Title: Cadherin-10 (CDH10), Homo sapiens

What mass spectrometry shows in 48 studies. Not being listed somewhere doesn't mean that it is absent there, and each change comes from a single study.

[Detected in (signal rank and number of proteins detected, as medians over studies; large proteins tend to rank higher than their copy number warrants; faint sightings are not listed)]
• prefrontal cortex | no. 1300 of 8500 (1 study)
• cerebrospinal fluid | no. 680 of 1200 (8 studies, middle half 540 to 860)
• CHP-212 cells | no. 1100 of 1900 (1 study)
• motor cortex | no. 1400 of 3000 (1 study)
• premotor cortex | no. 2100 of 3700 (1 study)
• temporal cortex | no. 2500 of 4800 (2 studies, 2400 to 2600)
• frontal cortex | no. 2200 of 3300 (1 study)
• cerebellum | no. 2300 of 3800 (1 study)
• cerebral cortex | no. 3000 of 5500 (4 studies, 2400 to 3700)
• perirhinal cortex | no. 2900 of 4900 (1 study)
• entorhinal cortex | no. 2900 of 4800 (1 study)
• BT-549 cells | no. 3700 of 7500 (1 study)
• CA1 region of hippocampus | no. 3100 of 5300 (1 study)
• brain | no. 3300 of 5700 (2 studies, 3200 to 3400)
• HAP1 cells | no. 4100 of 8300 (2 studies, 3700 to 4400)
• cortical organoids | no. 3600 of 6100 (1 study)
• white matter | no. 3900 of 6900 (1 study)
• hippocampus | no. 3200 of 4700 (2 studies, 2800 to 3700)
• hippocampal graft (Homo sapiens with Mus musculus) | no. 4400 of 7600 (1 study)
• iPSC-derived neurons | no. 4100 of 6900 (3 studies, 4000 to 5100)
• TT cells | no. 4800 of 8100 (1 study)
• cancer cell lines | no. 4700 of 7300 (1 study)
• A549-hACE2 cells | no. 4600 of 6700 (1 study)
• iPSC-derived neural cells | no. 5100 of 8300 (1 study)
• pancreatic neuroendocrine neoplasm | no. 4700 of 7000 (1 study)
• A549-hACE2 cells (Homo sapiens with Severe acute respiratory syndrome coronavirus 2) | no. 4600 of 6700 (1 study)

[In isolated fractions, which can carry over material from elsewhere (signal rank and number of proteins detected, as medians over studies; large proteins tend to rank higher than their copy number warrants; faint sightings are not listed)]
• PANC-1 cells, cell surface | no. 250 of 1400 (1 study)

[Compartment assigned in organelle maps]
• plasma membrane | iNeurons

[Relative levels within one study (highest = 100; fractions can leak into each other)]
• SUM185PE cells 100, BT-549 cells 17, HCC1937 cells 17, MDA-MB-453 cells 16, down to MDA-MB-231 cells 15

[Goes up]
• 6 Gy irradiation (48 h) vs untreated, in PBRM1 knockout cells, in human 1BR3-hTERT immortalized fibroblasts: 2.1-fold (n=2)
• cortical organoids (IDMA medium) vs undifferentiated iPSCs, in 10-week cortical organoids differentiated from human induced pluripotent stem cells vs human induced pluripotent stem cells (UCLiOO017-A-1 line): quantified only in IDMA organoid (n=3)
• cortical organoids (BrainPhys medium) vs undifferentiated iPSCs, in 10-week cortical organoids differentiated from human induced pluripotent stem cells vs human induced pluripotent stem cells (UCLiOO017-A-1 line): quantified only in BrainPhys organoid (n=3)
• day 1 vs day 0 of neuronal differentiation, in H9 human embryonic stem cells differentiating into induced neurons by NGN2 induction: 2.8-fold (n=2)
• day 2 vs day 0 of neuronal differentiation, in H9 human embryonic stem cells differentiating into induced neurons by NGN2 induction: 9.4-fold (n=2)
• day 4 vs day 0 of neuronal differentiation, in H9 human embryonic stem cells differentiating into induced neurons by NGN2 induction: 14-fold (n=2)
• day 6 vs day 0 of neuronal differentiation, in H9 human embryonic stem cells differentiating into induced neurons by NGN2 induction: 9.3-fold (n=2); this study has 3 more such comparisons
• 9 days of differentiation vs undifferentiated iPSCs, in human iPSC-derived NGN2-induced glial-free excitatory neurons (igNeurons) differentiated from iPSCs: quantified only in Day 9 (n=3)
• day 15 vs day 9 of differentiation, in human iPSC-derived NGN2-induced glial-free excitatory neurons (igNeurons) differentiated from iPSCs: 2.2-fold (n=3)
• day 40 neurons vs undifferentiated iPSCs, in human iPSC-derived NGN2-induced glial-free excitatory neurons (igNeurons) differentiated from iPSCs: quantified only in Day 40 (n=3)
• day 14 of neuronal differentiation vs undifferentiated iPSCs, in human KOLF2.1J iPSCs differentiated into neurons in culture: quantified only in day 14 (n=5)
• day 21 of neuronal differentiation vs undifferentiated iPSCs, in human KOLF2.1J iPSCs differentiated into neurons in culture: quantified only in day 21 (n=5)
• day 28 of neuronal differentiation vs undifferentiated iPSCs, in human KOLF2.1J iPSCs differentiated into neurons in culture: quantified only in day 28 (n=5)

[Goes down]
• HSV-1 (MOI 0.1, 5 days) vs mock infection, in human iPSC-derived (KOLF2.1J) neurons differentiated for 21 days: quantified only in mock 5 d (n=3)
• HSV-1 (MOI 1, 5 days) vs mock infection, in human iPSC-derived (KOLF2.1J) neurons differentiated for 21 days: quantified only in mock 5 d (n=3)
• CL1-5 cell line vs CL1-0 cell line, in membrane proteins from human lung adenocarcinoma cell lines: quantified only in CL1-0 (n=3)
• early-onset Alzheimer's disease vs age-matched cognitively unimpaired younger controls, in post-mortem middle temporal lobe grey matter from human donors: 1.6-fold (n=11)

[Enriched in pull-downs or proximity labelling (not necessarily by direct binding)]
• nanoparticle set B enrichment vs no nanoparticles, in human cerebrospinal fluid peptides in the flow-through of mixed-mode anion exchange glycopeptide enrichment: 4.5-fold (n=2)

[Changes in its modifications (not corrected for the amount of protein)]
• S784 phosphorylation (Q9Y6N8): DYRK1B-SFB overexpression (doxycycline, 36 h) vs DYRK1B control line, in human RPE1 epithelial cells: 3.3-fold lower (n=2)
• T701 phosphorylation (Q9Y6N8): DYRK1B-SFB overexpression (doxycycline, 36 h) vs DYRK1B control line, in human RPE1 epithelial cells: 1.3-fold higher (n=2)
• T701 phosphorylation (Q9Y6N8): DYRK1A(WT)-SFB overexpression vs parental, in human RPE-1 retinal pigment epithelial cells: 3.2-fold higher (n=4)
• T701 phosphorylation (Q9Y6N8): kinase-dead DYRK1A(K188R)-SFB vs wild-type DYRK1A-SFB overexpression, in human RPE-1 retinal pigment epithelial cells: 3.7-fold lower (n=4)